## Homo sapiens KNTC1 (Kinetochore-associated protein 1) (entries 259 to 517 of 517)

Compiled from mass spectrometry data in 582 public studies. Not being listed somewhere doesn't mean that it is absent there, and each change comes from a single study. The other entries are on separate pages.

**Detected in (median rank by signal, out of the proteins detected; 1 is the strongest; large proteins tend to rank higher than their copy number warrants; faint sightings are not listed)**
- placenta barrier model  no. 3300 of 7000 (1 study)
- SD-1 cells  no. 3000 of 5700 (1 study)
- UT-7 cells  no. 3000 of 5900 (1 study)
- NIH:OVCAR-3 cells  no. 2800 of 4900 (1 study)
- pancreas  no. 3100 of 6200 (1 study)
- A375R cells  no. 3000 of 5600 (1 study)
- SK-MEL-147 cells  no. 3600 of 8000 (1 study)
- Mono-Mac-6 cells  no. 3100 of 6000 (1 study)
- glioblastoma stem cells  no. 2400 of 3400 (1 study)
- mesenchymal stem cells  no. 3500 of 7500 (1 study)
- DLD-1 cells  no. 3900 of 9300 (2 studies, 3000 to 4800)
- iPSC-derived neural cells  no. 3700 of 8300 (1 study)
- OCI-AML2 cells  no. 3000 of 5200 (2 studies, 2900 to 3000)
- AC16 cells  no. 3300 of 6500 (2 studies, 2800 to 3700)
- pancreatic stellate cells  no. 2700 of 4200 (1 study)
- EBC-1 cells  no. 3400 of 7100 (1 study)
- iPSC-derived neurons  no. 3300 of 6600 (3 studies, 2900 to 4600)
- MelJuSo cells  no. 3300 of 6700 (1 study)
- TT cells  no. 3700 of 8100 (1 study)
- ERα-CALUX cells  no. 2800 of 4700 (1 study)
- SiHa cells (Homo sapiens with Human papillomavirus type 16)  no. 2600 of 3900 (1 study)
- SU.86.86 cells  no. 3700 of 7900 (1 study)
- U251 cells  no. 3400 of 6600 (2 studies, 2600 to 4200)
- colorectal cancer organoids  no. 3300 of 6300 (2 studies, 3200 to 3400)
- T cells  no. 2900 of 4900 (2 studies, 2200 to 3600)
- MIA PaCa-2 cells  no. 3300 of 6100 (7 studies, 1200 to 4400)
- iPSC-derived microglia  no. 3400 of 6500 (1 study)
- peripheral blood leukemia cells  no. 3100 of 5600 (2 studies, 2500 to 3700)
- MV4-11 cells  no. 3500 of 7000 (4 studies, 2700 to 4200)
- OECM-1 cells  no. 3400 of 6700 (1 study)
- MD55A3 cells  no. 3700 of 7700 (1 study)
- OCI-AML3 cells  no. 2800 of 4300 (3 studies, 2700 to 3000)
- gastric cancer cell lines  no. 3700 of 7500 (1 study)
- NCI-H292 cells  no. 3300 of 6000 (1 study)
- OVCAR-3 cells  no. 4000 of 8700 (2 studies, 3000 to 5000)
- Calu-3 cells  no. 3700 of 7400 (2 studies, 2800 to 4600)
- SCaBER cells  no. 3200 of 5400 (1 study)
- lentoid bodies  no. 4000 of 8700 (1 study)
- HUVEC  no. 4000 of 8500 (3 studies, 3500 to 5600)
- MOLT-4 cells  no. 3300 of 5600 (2 studies, 3000 to 3500)
- ovarian tumor  no. 4000 of 8100 (2 studies, 3800 to 4200)
- A1847 cells  no. 2900 of 4400 (1 study)
- iPSC-derived myoblasts  no. 3300 of 5700 (1 study)
- OE33 cells  no. 3300 of 5500 (1 study)
- SCC13 cells  no. 2900 of 4400 (1 study)
- NCI-H2030 cells  no. 3300 of 5600 (2 studies, 2900 to 3800)
- U-87 MG cells  no. 3800 of 7400 (3 studies, 1100 to 3800)
- PSN1 cells  no. 4200 of 8900 (1 study)
- OPM-2 cells  no. 4100 of 8100 (1 study)
- THP-1 macrophages  no. 3400 of 5500 (4 studies, 580 to 3700)
- QBI-293 cells  no. 3800 of 7000 (1 study)
- HFF-1 cells  no. 3900 of 7200 (2 studies, 3000 to 4700)
- HEL cells  no. 3400 of 5500 (1 study)
- head and neck squamous cell carcinoma tumor  no. 4400 of 9200 (1 study)
- naive pluripotent stem cells  no. 3000 of 4300 (1 study)
- SW480 cells  no. 3900 of 7400 (6 studies, 1600 to 4600)
- HCT-15 cells  no. 3400 of 5400 (1 study)
- A431 cells  no. 4100 of 8000 (2 studies, 3300 to 4900)
- Hs 578T cells  no. 3500 of 5600 (2 studies, 3400 to 3600)
- LX-2 cells  no. 4000 of 7300 (2 studies, 3900 to 4100)
- H460 cells  no. 3800 of 6500 (1 study)
- SK-N-BE(2)-C cells  no. 3200 of 4700 (1 study)
- NCI-H1975 cells  no. 4200 of 7900 (1 study)
- HFF-1 cells (Homo sapiens with Human betaherpesvirus 5)  no. 3400 of 5100 (1 study)
- RKO cells  no. 4000 of 7100 (4 studies, 3200 to 5100)
- SK-MEL-2 cells  no. 3800 of 6600 (1 study)
- SKM-1 cells  no. 3700 of 6000 (1 study)
- LP-1 cells  no. 4300 of 8100 (1 study)
- peripheral blood AML blasts  no. 3600 of 5500 (1 study)
- tumor pericytes  no. 3600 of 5600 (1 study)
- bone marrow plasma cells  no. 3800 of 5900 (1 study)
- OVCAR-8 cells  no. 4000 of 6600 (1 study)
- SNU-387 cells  no. 4000 of 6300 (2 studies, 2500 to 5400)
- gingival fibroblasts (Homo sapiens with Human alphaherpesvirus 1)  no. 3600 of 5200 (1 study)
- MCF10A cells  no. 4300 of 7300 (4 studies, 950 to 4900)
- liver sinusoidal endothelial cells  no. 4200 of 6800 (1 study)
- LS174T cells  no. 3900 of 6000 (1 study)
- medulloblastoma  no. 4400 of 7700 (2 studies, 3300 to 5500)
- SNU-C5 cells (Homo sapiens with Escherichia coli)  no. 4800 of 9100 (1 study)
- cholangiocytes  no. 4400 of 7500 (1 study)
- iPSC-derived astrocytes  no. 4200 of 6900 (2 studies, 4200 to 4300)
- IMR-90 cells  no. 4400 of 7500 (1 study)
- LPS141 cells  no. 4300 of 6600 (1 study)
- hESC-derived organoids  no. 4500 of 7200 (1 study)
- MEG-01 cells  no. 4500 of 7400 (1 study)
- SNU-C5 cells  no. 4700 of 8000 (1 study)
- RCC4 cells  no. 4200 of 6300 (1 study)
- brain endothelial cells  no. 4900 of 8500 (1 study)
- mammary xenograft tumor (Homo sapiens with Mus musculus)  no. 4800 of 8100 (1 study)
- CD8+ CAR-T cells  no. 4300 of 6400 (1 study)
- colorectal tumor  no. 4800 of 8000 (2 studies, 3900 to 5700)
- mobilized peripheral blood CD34+ cells  no. 5100 of 8300 (1 study)
- aortic endothelial cells  no. 5200 of 8600 (1 study)
- lung  no. 5000 of 7800 (2 studies, 2700 to 7400)
- HMy2.C1R cells  no. 5200 of 7700 (1 study)
- medulloblastoma tumor  no. 5600 of 8300 (1 study)
- kidney endothelial cells  no. 5800 of 8500 (1 study)
- endothelial colony forming cells  no. 5700 of 8300 (1 study)

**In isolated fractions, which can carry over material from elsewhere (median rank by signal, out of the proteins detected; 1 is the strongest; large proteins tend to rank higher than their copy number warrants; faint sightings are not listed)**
- fibroblasts, cytosol (Homo sapiens with Murine respirovirus)  no. 290 of 5900 (1 study)
- fibroblasts, cytosol  no. 310 of 6100 (1 study)
- Huh7 cells, cytoplasm  no. 330 of 5700 (1 study)
- SHEP21N cells, membranes  no. 350 of 3200 (1 study)
- RT4 cells, amyloid fraction  no. 250 of 1300 (1 study)
- MDA-MB-231 cells, sheddome supernatant  no. 380 of 2100 (1 study)
- HEK293T cells, FUS droplets  no. 560 of 2400 (1 study)
- K562 cells, NP-40-soluble fraction  no. 950 of 5400 (1 study)
- fibroblasts, organelles (Homo sapiens with Murine respirovirus)  no. 1400 of 6700 (1 study)
- fibroblasts, organelles  no. 1600 of 6700 (1 study)

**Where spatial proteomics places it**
- cytosol  U2OS cells, NCI-H1975 cells, HEK293 cells, A549 cells

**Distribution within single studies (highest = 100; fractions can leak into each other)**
- HCC38 cells 100, T47D cells 85, HCC1143 cells 83, CAL-51 cells 80, down to MDA-MB-157 cells 48
- KOPN-8 cells cell surface 100, BEL-1 cells cell surface 76, SEM cells cell surface 47, REH cells cell surface 40, down to RS4;11 cells cell surface 22
- ML-2 cells 100, RS4;11 cells 93, HL-60 cells 79, KG-1 cells 79, down to ME-1 cells 19
- SK-MEL-1 cells 100, SH-4 cells 68, RPMI-7951 cells 57, A375 cells 55, down to SK-MEL-3 cells 36
- COR-L24 cells 100, KYSE-270 cells 42, TT cells 19, SU.86.86 cells 18
- SK-N-AS cells 100, HEK293T cells 77, Jurkat cells 51, CAL-33 cells 38
- vertebra 100, pelvis 64, skull 47
- RPE1 cells 100, U2OS cells 83, HEK293T cells 79, HCT116 cells 47
- AsPC-1 cells 100, Panc 10.05 cells 95, MIA PaCa-2 cells 57, PANC-1 cells 56, down to SW1990 cells 40
- K562 cells 100, HEK293 cells 70, U2OS cells 60, GAMG cells 58, down to LNCaP cells 11
- A2780 cells 100, IGROV1 cells 99, ES-2 cells 88, JHOC-5 cells 82, down to OVSAHO cells 16
- fractions of neural stem cells: cytosol 100, whole 75, nucleus 22
- fractions of MDA-MB-231 cells: small extracellular vesicles 100, blebbisomes 54, motile vesicles 35, large extracellular vesicles 25

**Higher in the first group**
- 22Rv1 prostate cancer cells vs benign RWPE-1 cells, both in MEM, in human 22Rv1 prostate cancer cells vs human RWPE-1 benign prostate epithelial cells: 2.8-fold (n=3)
- EBV infection (2 days) vs uninfected, in primary B cells isolated from human peripheral blood and cultured: 1.8-fold (n=3)
- EBV infection (4 days) vs uninfected, in primary B cells isolated from human peripheral blood and cultured: 4.7-fold (n=3)
- EBV infection (7 days) vs uninfected, in primary B cells isolated from human peripheral blood and cultured: 4.3-fold (n=3)
- EBV infection (14 days) vs uninfected, in primary B cells isolated from human peripheral blood and cultured: 3.8-fold (n=3)
- EBV infection (28 days) vs uninfected, in primary B cells isolated from human peripheral blood and cultured: 4.1-fold (n=3)
- SARS-CoV-2 infection (24 h) vs mock, in human Calu-3 cells: 1.4-fold (n=3)
- alpha variant SARS-CoV-2 (7 days) vs not infected, in human Calu-3 lung adenocarcinoma cells: 1.3-fold (n=3)
- invasive carcinoma vs FOXJ1-negative epithelium, in laser-microdissected epithelial cells from human fallopian tube lesions and high-grade serous carcinoma: 2.1-fold (n=6)
- PSTK knockout vs wild type, in human HT-1080 cells: 1.8-fold (n=5)
- PSTK knockout vs wild type, both treated with BSO, in human HT-1080 cells: 1.6-fold (n=5)
- Ngn2-induced neurons (18 days) vs hiPSCs, in human hiPSC-derived Ngn2-induced neurons vs human hiPSCs: 2.3-fold (n=2)
- iPSC 201B7 vs parental dermal fibroblasts, in human induced pluripotent stem cells 201B7 vs human dermal fibroblasts HDF1388 in culture: 5.6-fold (n=3)
- passage 0 vs day 17 of differentiation, in human induced pluripotent stem cells differentiated into keratinocytes in culture: 1.7-fold (n=5)
- H1N1 (MOI 5, 48 h) vs mock infection, in human iPSC-derived (KOLF2.1J) neurons differentiated for 21 days: 1.9-fold (n=3)
- squamous cell carcinoma vs adenocarcinoma, in early-stage non-small cell lung cancer tumours: 1.5-fold (n=32)
- large cell carcinoma vs adenocarcinoma, in early-stage non-small cell lung cancer tumours: 1.6-fold (n=22)
- large cell neuroendocrine carcinoma vs adenocarcinoma, in early-stage non-small cell lung cancer tumours: 1.9-fold (n=10)
- long-term estrogen-deprived (LTED) cells in their own estrogen-free medium vs parental cells in normal medium, in human MCF7 breast cancer cells: 1.6-fold (n=3)
- long-term estrogen deprivation vs parental regular medium, in human MCF7 breast cancer cells: 1.8-fold (n=3)
- wheldone (1 µM, 24 h) vs DMSO, in human OVCAR3 ovarian cancer cells: 1.7-fold (n=3)
- PC3 prostate cancer cells vs benign RWPE-1 cells, both in MEM, in human PC3 prostate cancer cells vs human RWPE-1 benign prostate epithelial cells: 1.8-fold (n=3)
- 48 h after enzymatic dissociation vs undissociated monolayer, in human induced pluripotent stem cell-derived retinal pigment epithelium monolayers: 2.3-fold (n=3)
- palbociclib alone (enlarged) vs palbociclib plus Torin1 for 6 days, in human RPE1 cells arrested in G1 with palbociclib: 2.1-fold (n=3)
- enlarged cells vs contact-inhibited cells, both in palbociclib for 6 days, in human RPE1 cells arrested in G1 with palbociclib: 2.7-fold (n=3)
- retinoic acid (7 days) vs vehicle, in human SH-SY5Y neuroblastoma cells: 2.1-fold (n=3)

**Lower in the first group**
- bleomycin (60 ug/mL, 72 h) vs DMSO control, in human A549 lung adenocarcinoma cells: 2.1-fold (n=5)
- doxycycline-induced EWSR1-FLI1 knockdown vs untreated, in human A673 Ewing sarcoma cells with doxycycline-inducible EWSR1-FLI1 shRNA: 1.7-fold (n=3)
- osteogenic induction for 14 days vs growth medium (day 0), mock control cells, in human ASC/TERT1 adipose-derived mesenchymal stem cells carrying an empty vector: 1.9-fold (n=3)
- cortical organoids (IDMA medium) vs undifferentiated iPSCs, in 10-week cortical organoids differentiated from human induced pluripotent stem cells vs human induced pluripotent stem cells (UCLiOO017-A-1 line): quantified only in iPSC (n=3)
- everolimus vs DMSO, in CT5-3hTERT cancer-associated fibroblast spheroids: 2-fold (n=3)
- omipalisib vs DMSO, in CT5-3hTERT cancer-associated fibroblast spheroids: 2.1-fold (n=3)
- 17-AAG vs DMSO, in wild-type cells, in human cultured cell line: 2.5-fold (n=3)
- covalent PIN1 inhibitor CL41 vs DMSO, in cultured human cells: 1.4-fold (n=2)
- STM METTL3 inhibitor vs DMSO, in cultured human cells: 1.3-fold (n=4)
- doxycycline-induced EWSR1-FLI1 knockdown vs untreated, in human EW-1 Ewing sarcoma cells with doxycycline-inducible EWSR1-FLI1 shRNA: 1.6-fold (n=3)
- doxycycline-induced EWSR1-FLI1 knockdown vs untreated, in human EW-22 Ewing sarcoma cells with doxycycline-inducible EWSR1-FLI1 shRNA: 2-fold (n=3)
- doxycycline-induced EWSR1-ERG knockdown vs untreated, in human EW-3 Ewing sarcoma cells with doxycycline-inducible EWSR1-ERG shRNA: 1.9-fold (n=3)
- gefitinib-resistant HCC827/GR vs parental HCC827, in human HCC827 lung adenocarcinoma cells: 1.8-fold (n=3)
- hypoxia (1% O2, 1 week) vs normoxia (21% O2), in human HEK293 wild-type cells: 1.9-fold (n=3)
- chronic heat stress 39 °C for 1 day vs 37 °C, wild type, in human HEK293T cells: 2-fold (n=3)
- chronic heat stress 39 °C for 4 days vs 37 °C, wild type, in human HEK293T cells: 1.7-fold (n=3)
- chronic heat stress 39 °C for 1 day vs 37 °C, Hsp90α knockout, in human HEK293T cells: 1.5-fold (n=3)
- chronic heat stress 39 °C for 4 days vs 37 °C, Hsp90α knockout, in human HEK293T cells: 1.7-fold (n=3)
- chronic heat stress 39 °C for 4 days vs 37 °C, Hsp90β knockout, in human HEK293T cells: 1.7-fold (n=3)
- PHD2 and GSTP1 double knockout vs control, in human HT29 colorectal cancer cells: 1.9-fold (n=3)
- 25 µM mitragynine (24 h) vs DMSO vehicle, in human HT-29 colorectal adenocarcinoma cells: 1.8-fold (n=5)
- replicative senescent vs proliferative, in NP-40-insoluble fraction of human IMR90 lung fibroblasts: 1.9-fold (n=4)
- replicative senescent vs proliferative, both ATP-supplemented, in NP-40-insoluble fraction of human IMR90 lung fibroblasts: 1.7-fold (n=4)
- replicative senescent vs proliferative, in total lysate of human IMR90 lung fibroblasts: 1.6-fold (n=4)
- Inflachromene (5 days) vs untreated, in proliferative early-passage human IMR90 lung fibroblasts: 3.9-fold (n=3)
- DMAG-17 (3 days) vs untreated, in proliferative early-passage human IMR90 lung fibroblasts: 1.8-fold (n=3)
- serum starvation (0.01% FBS, 1 day) vs complete medium, in proliferative early-passage human IMR90 lung fibroblasts: 2.8-fold (n=3)
- day 4 vs day 0 of neuronal differentiation, in H9 human embryonic stem cells differentiating into induced neurons by NGN2 induction: 1.5-fold (n=2)
- day 6 vs day 0 of neuronal differentiation, in H9 human embryonic stem cells differentiating into induced neurons by NGN2 induction: 1.4-fold (n=2)
- day 8 vs day 0 of neuronal differentiation, in H9 human embryonic stem cells differentiating into induced neurons by NGN2 induction: 1.8-fold (n=2)
- day 10 vs day 0 of neuronal differentiation, in H9 human embryonic stem cells differentiating into induced neurons by NGN2 induction: 2-fold (n=2)
- day 12 vs day 0 of neuronal differentiation, in H9 human embryonic stem cells differentiating into induced neurons by NGN2 induction: 1.9-fold (n=2)
- day 7 of neuronal induction vs undifferentiated iPSCs, in human iPSC-derived cells carrying doxycycline-inducible NGN2, cultured feeder-free: 5.8-fold (n=3)
- day 14 of neuronal induction vs undifferentiated iPSCs, in human iPSC-derived cells carrying doxycycline-inducible NGN2, cultured feeder-free: 3.9-fold (n=3)
- day 60 vs day 5 of maturation, cTnC D65A mutant, in human iPSC-derived cardiomyocytes: 59-fold (n=3)
- iPSC-derived endothelial cells (day 21) vs undifferentiated iPSCs, in human iPSC-derived endothelial cells vs human induced pluripotent stem cells: 2.6-fold (n=3)
- day 17 of differentiation vs day 0, in human induced pluripotent stem cells differentiated into keratinocytes in culture: 3.3-fold (n=5)
- day 7 of neuronal differentiation vs undifferentiated iPSCs, in human KOLF2.1J iPSCs differentiated into neurons in culture: 5.9-fold (n=5)
- day 10 of neuronal differentiation vs undifferentiated iPSCs, in human KOLF2.1J iPSCs differentiated into neurons in culture: 7.4-fold (n=5)
- day 14 of neuronal differentiation vs undifferentiated iPSCs, in human KOLF2.1J iPSCs differentiated into neurons in culture: 5.6-fold (n=5)
- day 21 of neuronal differentiation vs undifferentiated iPSCs, in human KOLF2.1J iPSCs differentiated into neurons in culture: 10-fold (n=5)
- day 5 vs day 0 of doxycycline-induced NGN3 differentiation, in human NGN3-inducible iPSC-derived neurons (NGN3m line) differentiated in culture: 2-fold (n=3)
- day 5 vs day 3 of doxycycline-induced NGN3 differentiation, in human NGN3-inducible iPSC-derived neurons (NGN3m line) differentiated in culture: 2.1-fold (n=3)
- day 4 of differentiation vs day 0 iPSCs, in human Ff-I01 iPSCs differentiated into hepatocyte-like cells in 2D culture: 1.8-fold (n=2)
- day 7 of differentiation vs day 0 iPSCs, in human Ff-I01 iPSCs differentiated into hepatocyte-like cells in 2D culture: 3.2-fold (n=3)
- day 9 of differentiation vs day 0 iPSCs, in human Ff-I01 iPSCs differentiated into hepatocyte-like cells in 2D culture: 2.8-fold (n=3)
- day 11 of differentiation vs day 0 iPSCs, in human Ff-I01 iPSCs differentiated into hepatocyte-like cells in 2D culture: 2.8-fold (n=3); this study has 2 more such comparisons
- apical-out suspension culture vs Matrigel culture, both in differentiation medium for 6 days, in human jejunal enteroids derived from adult stem cells: 12-fold (n=4)
- PMA vs untreated, in SNORD127-inactivated cells, in human K562 cells with SNORD127 gene inactivated: 1.7-fold (n=3)
- PMA vs untreated, in SNORD98-inactivated cells, in human K562 cells with SNORD98 gene inactivated: 2.2-fold (n=4)
- PMA vs untreated, in SNORD91A-inactivated cells, in human K562 cells with SNORD91A gene inactivated: 2.3-fold (n=4)
- differentiation day 2 (48 h) vs proliferating myoblasts (day -1), in immortalized human KM155C25 skeletal muscle satellite cells: 1.6-fold (n=3)
- differentiation day 3 (72 h) vs proliferating myoblasts (day -1), in immortalized human KM155C25 skeletal muscle satellite cells: 1.9-fold (n=3)
- differentiation day 4 (96 h) vs proliferating myoblasts (day -1), in immortalized human KM155C25 skeletal muscle satellite cells: 2.1-fold (n=3)
- hepatocellular carcinoma tumor vs adjacent non-tumor tissue, in liver tissue from patients with hepatocellular carcinoma: 5.7-fold (n=124)
- 10 nM R1881 vs ethanol vehicle, in human LNCaP cells grown in charcoal-stripped serum medium: 4.9-fold (n=3)
- day 15 of differentiation vs day 0, wild type, in human LUHMES cells differentiated towards neurons in culture: 3.7-fold (n=3)
- doxycycline-induced expanded PABPN1 (Ala16) vs vehicle, in cytosolic fraction of human MB135 myoblasts with inducible PABPN1 Ala16: 1.8-fold (n=3)
- palbociclib (7 days) vs DMSO, in serum-containing medium, in human MDA-MB-231 breast cancer cells: 1.6-fold (n=2)
- palbociclib (7 days) vs DMSO, serum-free medium for the last 24 h, in human MDA-MB-231 breast cancer cells: 1.6-fold (n=3)
- palbociclib (7 days) vs DMSO, in serum-free culture medium of human MDA-MB-231 breast cancer cells: 1.3-fold (n=3)
- doxycycline-induced CTTN knockdown vs uninduced, in Mel-167 circulating melanoma tumor cell line with doxycycline-inducible CTTN shRNA: 1.6-fold (n=3)
- doxycycline-induced EWSR1-FLI1 knockdown vs untreated, in human MHH-ES-1 Ewing sarcoma cells with doxycycline-inducible EWSR1-FLI1 shRNA: 4-fold (n=3)
- doxycycline-induced CDS2 knockout vs DMSO vehicle, in human OMM2.5 uveal melanoma cells expressing Cas9 with a doxycycline-inducible CDS2 sgRNA: 1.5-fold (n=3)
- RMC-7977 (168 h) vs DMSO, in human PANC-1 pancreatic cancer cells: 1.7-fold (n=3)
- castration-resistant VCaP-CR vs hormone-naive VCaP tumours, in orthotopic tumours from human VCaP prostate cancer cells grown in the prostate of male nude mice: 2.3-fold (n=3)
- JNJ-64619178 plus indisulam (96 h) vs DMSO, in human PSN1 pancreatic cancer cells: 2-fold (n=8)
- day 3 vs day 0 of neuronal induction, 2D culture, in human ReNcell neural stem cells differentiated into neurons: 3.1-fold (n=2)
- day 8 vs day 0 of neuronal induction, 2D culture, in human ReNcell neural stem cells differentiated into neurons: 5.5-fold (n=2)
- day 18 vs day 0 of neuronal induction, 2D culture, in human ReNcell neural stem cells differentiated into neurons: 2.7-fold (n=2)
- palbociclib 6 days vs 2 days, in human RPE1 cells arrested in G1 with palbociclib: 1.3-fold (n=3)
- differentiated vs undifferentiated, wild type, in human SH-SY5Y neuroblastoma cells: 1.8-fold (n=3)
- heterozygous USP7 knockout vs wild type, undifferentiated, in human SH-SY5Y neuroblastoma cells: 1.6-fold (n=3)
- FT671 vs DMSO, undifferentiated, in human SH-SY5Y neuroblastoma cells: 2-fold (n=3)
- retinoic acid then retinoic acid plus TPA in 10% FBS for 6 days vs undifferentiated, in human SH-SY5Y neuroblastoma cells: 1.6-fold (n=3)
- differentiation for 10 days vs undifferentiated, wild type, in human SH-SY5Y neuroblastoma cells: 5.7-fold (n=3)
- doxycycline-induced EWSR1-FLI1 knockdown vs untreated, in human SK-ES-1 Ewing sarcoma cells with doxycycline-inducible EWSR1-FLI1 shRNA: 1.5-fold (n=3)
- Semliki Forest virus infection vs mock, in human THP-1 cells: 1.9-fold (n=4)
- TNF plus cycloheximide (24 h) vs before treatment, in culture supernatant of human THP-1 cells: 2.2-fold (n=4)
- PMA-differentiated M0 macrophages vs undifferentiated THP-1 monocytes, in PMA-differentiated human THP-1 macrophages vs human THP-1 cells: 2.6-fold (n=3)
- CPSF6 knockdown vs non-silencing control, both at 37 °C, in human U-2 OS osteosarcoma cells: 1.8-fold (n=4)
- CPSF6 knockdown vs non-silencing control, both at 39 °C, in human U-2 OS osteosarcoma cells: 1.8-fold (n=4)
- TBXT-inhibiting DARPin D4 vs control DARPin E3_5, both with non-targeting sgRNA, in human UM-Chor1 chordoma cells expressing Cas9: 2.3-fold (n=3)
- TBXT-inhibiting DARPin D4 vs control DARPin E3_5, both with IGFBP3 knockout, in human UM-Chor1 chordoma cells expressing Cas9: 2.1-fold (n=3)
- aging vs control, in human WI-38 fibroblast cells: 1.6-fold

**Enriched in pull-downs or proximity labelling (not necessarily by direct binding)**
- BirA*-GR pull-down vs BirA* alone, both vehicle-treated, in BioID streptavidin pull-downs of BirA*-GR from human Flp-In T-REx 293 cells vs streptavidin pull-downs of BirA* control from human Flp-In T-REx 293 cells: 17-fold (n=2)
- anti-SSBP1 antibody vs control IgG, in antibody-guided proximity-labeling pull-downs from human HEK293T cells: quantified only in SSBP1 antibody (n=3)
- BirA*-PHF21A pull-down vs BirA*-NLS, in streptavidin pull-downs from human HEK293T cells transiently expressing BirA* fusion proteins: quantified only in PHF21A bait (n=3)
- FAM134B BiCAP pull-down vs control vector pull-down, in anti-GFP BiCAP pull-downs from human HEK293T cells co-expressing V1 and V2 constructs: 2.2-fold (n=3)
- TRMT112-BirA* pull-down vs BirA* alone, in BioID streptavidin pull-downs from human HEK293T cells: 7.6-fold (n=5)
- TRMT112-BirA* pull-down vs eGFP-BirA*, in BioID streptavidin pull-downs from human HEK293T cells: 13-fold (n=5)
- EV RNA-tagged pull-down vs control, 3 h co-incubation, in RNA-binding protein pull-downs from human Jurkat T cells co-incubated with EVs from RBE cells: 3.7-fold (n=3)
- EV RNA-tagged pull-down vs control, 5 h co-incubation, in RNA-binding protein pull-downs from human Jurkat T cells co-incubated with EVs from RBE cells: 5.3-fold (n=3)
- SLAP-Flag pull-down vs control pull-down, in anti-Flag pull-downs from human SW620 colorectal cancer cells: 4.5-fold (n=3)
- GFP-FAM134B pull-down vs GFP alone, in anti-GFP pull-downs from human U2OS cells: quantified only in FAM134B DMSO (n=3)

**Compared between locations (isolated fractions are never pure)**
- exomeres vs extracellular vesicle pellet, 2D culture, in conditioned medium of human DiFi colorectal cancer cells: 10-fold lower (n=3)
- supermeres vs extracellular vesicle pellet, 2D culture, in conditioned medium of human DiFi colorectal cancer cells: quantified only in EV pellet 2D (n=3)
- foreskin fibroblasts vs H9 embryonic stem cells, in Homo sapiens: 1.3-fold lower (n=3)
- nuclear fraction vs cytoplasmic fraction, in Homo sapiens HEK293F cells: 1.6-fold lower (n=4)
- HUVECs vs iPSCs, in Homo sapiens: 3-fold lower (n=3)
- KURAMOCHI vs NIHOVCAR3 cells, in Homo sapiens: 2.2-fold lower (n=6)
- liver sinusoidal endothelial cells vs hepatocytes, in Homo sapiens: 16-fold lower (n=3)
- blood vessels vs alveoli, in laser-microdissected formalin-fixed paraffin-embedded lung sections from people with idiopathic pulmonary fibrosis: 2.7-fold higher (n=3)
- MoVes vs small EVs, in extracellular vesicles from human MDA-MB-231 breast cancer cells: 2.7-fold lower (n=3)
- nucleus vs whole cell input, in human neural stem cells: 3.2-fold lower (n=4)
- nucleus vs cytosol, in human neural stem cells: 4.4-fold lower (n=4)
- RKO cells vs iPSCs, in Homo sapiens: 1.7-fold lower (n=3)
- skull vs vertebra, in Homo sapiens: 2-fold lower (n=15)

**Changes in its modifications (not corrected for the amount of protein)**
- K1092 acetylation (P50748): HDAC3 knockout with catalytically inactive HDAC3 vs wild type, in human HAP1 cells: 1.5-fold lower (n=3)
- S1034 phosphorylation (P50748): LB-100 (4 µM, 12 h) vs untreated, in human SW-480 colorectal adenocarcinoma cells: 5.2-fold higher (n=4)
- T1035 phosphorylation (P50748): vvDD-IL2 vaccinia virus infection vs mock, in human PANC-1 pancreatic carcinoma cells: 1.5-fold lower (n=4)